# sdhA, Succinate dehydrogenase flavoprotein subunit, Escherichia coli [P0AC41]

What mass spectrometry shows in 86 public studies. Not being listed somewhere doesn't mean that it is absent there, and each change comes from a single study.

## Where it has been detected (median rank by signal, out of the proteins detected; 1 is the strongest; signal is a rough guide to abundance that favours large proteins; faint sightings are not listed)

- bdelloplasts (Escherichia coli with Bdellovibrio bacteriovorus) — #4 of 670 (1 study)
- cultured cells (Escherichia coli with Piromyces finnis) — #24 of 1600 (1 study)
- biofilm — #150 of 2100 (2 studies, 130 to 160)
- cultured cells — #130 of 1600 (65 studies, middle half 74 to 270)
- cultured cells (Escherichia coli with Escherichia virus T7) — #200 of 2700 (1 study)
- cultured cells (Escherichia coli with Escherichia phage hildybeyeler) — #250 of 2400 (1 study)
- adhered cells — #170 of 1000 (1 study)
- SNU-C5 cells (Homo sapiens with Escherichia coli) — #4900 of 9100 (1 study)

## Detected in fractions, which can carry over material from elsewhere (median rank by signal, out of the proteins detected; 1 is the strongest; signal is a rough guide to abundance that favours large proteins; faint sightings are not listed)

- cultured cells, Tris/Triton X-100-soluble fraction — #9 of 820 (1 study)
- cultured cells, membrane vesicles, gradient fraction 4 — #14 of 2000 (1 study)
- cultured cells, membrane vesicles, gradient fraction 5 — #19 of 2000 (1 study)
- cultured cells, membrane vesicles, gradient fraction 6 — #26 of 2000 (1 study)
- cultured cells, membrane vesicles, gradient fraction 3 — #25 of 1600 (1 study)
- cultured cells, membranes — #34 of 1600 (2 studies, 32 to 36)
- cultured cells, inclusion bodies — #29 of 1100 (1 study)
- cultured cells, membrane vesicles, gradient fraction 7 — #46 of 2000 (1 study)
- cultured cells, membrane vesicles, gradient fraction 11 — #64 of 1900 (1 study)
- cultured cells, Tris/SDS-soluble fraction — #54 of 650 (1 study)
- cultured cells, insoluble fraction — #100 of 1500 (4 studies, 57 to 180)
- cultured cells, outer membrane — #56 of 400 (1 study)
- cultured cells, 40S particles — #91 of 1000 (1 study)
- cultured cells, membrane vesicles, gradient fraction 8 — #130 of 2000 (1 study)
- cultured cells, 50S ribosomal particles — #96 of 860 (1 study)
- culture medium (Escherichia phage lambda with Escherichia coli) — #140 of 1500 (1 study)
- colony biofilm, outer membrane and extracellular matrix — #95 of 610 (1 study)
- cultured cells, protein aggregates — #210 of 2400 (1 study)
- cultured cells, 20S particles — #200 of 1100 (1 study)
- cultured cells, 30S ribosomal particles — #200 of 1000 (1 study)
- cultured cells, soluble high molecular weight fraction — #270 of 1800 (1 study)
- cultured cells, soluble fraction — #340 of 2100 (1 study)

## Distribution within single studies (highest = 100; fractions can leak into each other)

- fractions of cultured cells: membrane vesicles, gradient fraction 4 100, membrane vesicles, gradient fraction 3 82, membrane vesicles, gradient fraction 5 77, membrane vesicles, gradient fraction 6 56, down to membrane vesicles 23
- fractions of cultured cells: Tris/Triton X-100-soluble fraction 100, Tris/SDS-soluble fraction 17, Tris-soluble fraction 1

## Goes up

- dnaKJ deletion vs wild type, in Escherichia coli MG1655 cells grown in LB: 2.6-fold (n=2)
- dnaKJ and lon deletion vs wild type, in Escherichia coli MG1655 cells grown in LB: 2.1-fold (n=2)
- ssrA deletion vs wild type, both with pMW118 vector, in Escherichia coli BW25113 cultures carrying the pMW118 vector: 1.8-fold (n=3)
- periplasmic hGH production (DsbA signal peptide) vs empty vector, in Escherichia coli W3110 Δrha cells carrying a rhamnose-inducible expression vector, grown in LB: 1.9-fold (n=3)
- aerobic vs anaerobic growth, wild type, in uropathogenic Escherichia coli CFT073 cells grown in MOPS glucose minimal medium: 4-fold (n=3)
- aerobic vs anaerobic growth, wild type, in Escherichia coli K-12 MG1655 cells grown in MOPS glucose minimal medium: 4.7-fold (n=3)
- relA spoT double mutant vs wild type, in Escherichia coli MG1655 cultures grown to mid-log phase: 1.9-fold (n=3)
- exponential phase vs lag phase, in Escherichia coli K-12 DH5α cells grown in M9LB medium: 1.7-fold (n=3)
- recA deletion vs wild type, both treated with ciprofloxacin, in Escherichia coli ATCC 25922 cultures in LB medium: 1.6-fold (n=6)
- 0.45 mM glyphosate from start (chronic) vs vehicle control, in Escherichia coli K-12 MG1655 cultures in minimal medium: 1.6-fold (n=3)
- 0.95 mM glyphosate from start (chronic) vs vehicle control, in Escherichia coli K-12 MG1655 cultures in minimal medium: 1.9-fold (n=3)

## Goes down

- nanopillar surface NW-850-5 vs smooth titanium control surface, in Escherichia coli K12 cells recovered from titanium discs after 24 h: 2.3-fold (n=3)
- fur deletion vs wild type, anaerobic growth, in uropathogenic Escherichia coli CFT073 cells grown in MOPS glucose minimal medium: 3.2-fold (n=3)
- fur deletion vs wild type, anaerobic growth, in Escherichia coli K-12 MG1655 cells grown in MOPS glucose minimal medium: 4.7-fold (n=3)
- fur deletion vs wild type, aerobic growth, in Escherichia coli K-12 MG1655 cells grown in MOPS glucose minimal medium: 7.4-fold (n=3)
- early stationary phase vs exponential phase, in Escherichia coli K-12 DH5α cells grown in M9LB medium: 2-fold (n=3)
- early stationary phase vs exponential phase, in OOPS interphase (protein-RNA adducts) from UV-cross-linked Escherichia coli K-12 DH5α cells grown in M9LB medium: 1.7-fold (n=3)
- nitroxoline-resistant mutant M1 vs wild type, in Escherichia coli ATCC 25922 grown to early stationary phase in Mueller-Hinton broth: 2-fold (n=4)
- nitroxoline-resistant mutant M10 vs wild type, in Escherichia coli ATCC 25922 grown to early stationary phase in Mueller-Hinton broth: 1.6-fold (n=4)
- lon E240K suppressor vs rnpA49 parent, both at 30 C, in Escherichia coli K-12 MG1655 cultures: 1.8-fold (n=2)
- lon E240K suppressor vs rnpA49 parent, both at 40 C, in Escherichia coli K-12 MG1655 cultures: 2.2-fold (n=2)
- 5x rnpA49 amplification vs rnpA49 parent, both at 40 C, in Escherichia coli K-12 MG1655 cultures: 1.5-fold (n=2)
- tusA deletion vs wild type, in Escherichia coli BW25113 cells grown anaerobically in LB with nitrate: 2.2-fold (n=3)
- evolved clones after 18 rounds of adaptive evolution vs starting unevolved strain, in engineered fermentation-deficient Escherichia coli CM15 strain expressing the rBOX fatty-alcohol pathway, grown on glucose in M9 medium: 6.1-fold (n=3)

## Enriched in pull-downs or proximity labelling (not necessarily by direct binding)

- PpiD-SPA pull-down vs control pull-down, in anti-FLAG pull-downs of peptidisc-reconstituted membrane proteome from Escherichia coli K-12 cells: 3.1-fold (n=6)
- SecY-SPA pull-down vs control pull-down, in anti-FLAG pull-downs of peptidisc-reconstituted membrane proteome from Escherichia coli K-12 cells: 5.3-fold (n=3)
- HRP-coated E. coli phagosome labeling vs unlabeled E. coli control, in phagosome lumen proximity-labeling pull-downs from immortalized mouse bone marrow-derived macrophages: quantified only in HRP E. coli (n=3)

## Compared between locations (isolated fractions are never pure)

- Tris/Triton X-100-soluble fraction vs Tris-soluble fraction, in Escherichia coli K-12 MG1655 cells grown in LB to early stationary phase: 130-fold higher (n=3)
- Tris/SDS-soluble fraction vs Tris-soluble fraction, in Escherichia coli K-12 MG1655 cells grown in LB to early stationary phase: 16-fold higher (n=3)